glutamine--fructose-6-phosphate transaminase (isomerizing) (gfat-1), Caenorhabditis elegans

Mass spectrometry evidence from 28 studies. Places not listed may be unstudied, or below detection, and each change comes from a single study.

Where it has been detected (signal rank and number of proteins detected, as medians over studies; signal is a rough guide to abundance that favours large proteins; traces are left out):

• whole worm — rank 180 of 1400 (1 study)
• whole animal — rank 570 of 4300 (5 studies, 380 to 820)
• young adult — rank 1100 of 4900 (3 studies, 400 to 2400)
• larva — rank 940 of 3300 (1 study)
• embryo — rank 790 of 1900 (1 study)
• whole organism — rank 1200 of 4500 (5 studies, 870 to 2200)
• gonad — rank 970 of 2500 (1 study)
• whole body — rank 1600 of 4900 (6 studies, 600 to 2700)
• adult worm — rank 1100 of 2100 (1 study)
• intestine — rank 1300 of 2100 (1 study)

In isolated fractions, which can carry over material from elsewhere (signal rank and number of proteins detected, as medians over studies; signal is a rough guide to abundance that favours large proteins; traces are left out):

• whole animal, insoluble fraction — rank 550 of 3900 (1 study)
• whole animal, polysomes — rank 670 of 2900 (1 study)
• whole-animal lysate, insoluble fraction — rank 710 of 2700 (1 study)
• whole-animal lysate, soluble fraction — rank 1200 of 4000 (1 study)

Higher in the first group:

• L3 larvae (exiting dauer) vs dauer larvae — whole daf-2(e1370) mutant Caenorhabditis elegans larvae — 220× (n=3)
• added Sip1 vs no added chaperone — insoluble fraction of lysate from non-synchronized hsp-17 deletion Caenorhabditis elegans heated at 37 °C — 2× (n=4)
• cisplatin (300 ug/ml, 6 h) vs untreated, in sek-1 mutants — 1-day-old adult Caenorhabditis elegans sek-1 mutant worms — 1.3× (n=4)

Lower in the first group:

• adult day 10 vs adult day 1 — single whole adult Caenorhabditis elegans worms — 1.8× (n=10)
• adult day 5 vs adult day 1 — single whole adult Caenorhabditis elegans worms — 1.7× (n=11)
• day 6 vs day 0, wild type — insoluble protein aggregates from Caenorhabditis elegans — 1.6× (n=3)
• added Sip1 vs no added chaperone — soluble fraction of lysate from non-synchronized hsp-17 deletion Caenorhabditis elegans heated at 37 °C — 1.6× (n=4)
• day 5 vs day 1 of adulthood, wild type — whole adult C. elegans worms — 2× (n=4)
• 200 µg/mL silica nanoparticles vs water mock control — whole 4-day-old adult Caenorhabditis elegans EG1285 unc-47p::GFP GABAergic reporter worms — 1.9× (n=6)

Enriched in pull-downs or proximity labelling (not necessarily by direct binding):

• anti-Lys48-linked polyubiquitin IP vs anti-FLAG control IP — immunoprecipitates from wild-type Caenorhabditis elegans at day 5 of adulthood — 2.6× (n=3)
• GFP-SNA-1 anti-GFP pull-down vs control beads — immunoprecipitates from embryonic extract of Caenorhabditis elegans expressing GFP-tagged SNA-1 — quantified only in SNA-1 pull-down (n=3)

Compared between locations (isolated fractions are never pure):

• gonad vs intestine, tissue pooled from five worms — Caenorhabditis elegans — 5.6× higher (n=4)
• gonad vs intestine — Caenorhabditis elegans — 11× higher (n=3)